== fadE (Acyl-coenzyme A dehydrogenase), Pseudomonas putida [Q88LN6] ==

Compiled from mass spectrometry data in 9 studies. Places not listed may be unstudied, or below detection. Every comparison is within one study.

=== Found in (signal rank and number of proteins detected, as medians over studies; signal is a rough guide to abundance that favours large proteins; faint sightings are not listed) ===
• cultured cells  rank 520 of 2100 (8 studies, middle half 430 to 1000)

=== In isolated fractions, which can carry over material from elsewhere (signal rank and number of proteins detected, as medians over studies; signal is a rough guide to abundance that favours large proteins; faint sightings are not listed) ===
• cultured cells, membranes  rank 140 of 2400 (1 study)

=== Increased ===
• CRISPRi PP_0813+PP_0814+PP_0815 vs control strain, in Pseudomonas putida KT2440 CRISPRi strains engineered for isoprenol production: 2.4× (n=3)
• CRISPRi PP_0814+PP_0815+PP_1506 vs control strain, in Pseudomonas putida KT2440 CRISPRi strains engineered for isoprenol production: 2.6× (n=3)

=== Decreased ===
• 2-aminoethylphosphonate as sole phosphorus source vs low phosphate, in membrane-enriched fraction of cultured Pseudomonas putida BIRD-1 ΔaepXVW mutant cells: 1.9× (n=3)
• p-coumarate added to D-alanine and L-malate vs D-alanine and L-malate alone, in engineered Pseudomonas putida KT2440 strain grown in M9 minimal medium: 1.7× (n=3)
• isoprenol vs no isoprenol, in Pseudomonas putida KT2440 strain HGL0640 cultured in M9 glucose medium: 3× (n=3)
• CRISPRi PP_0751+PP_1317 vs control strain, in Pseudomonas putida KT2440 CRISPRi strains engineered for isoprenol production: 4.9× (n=3)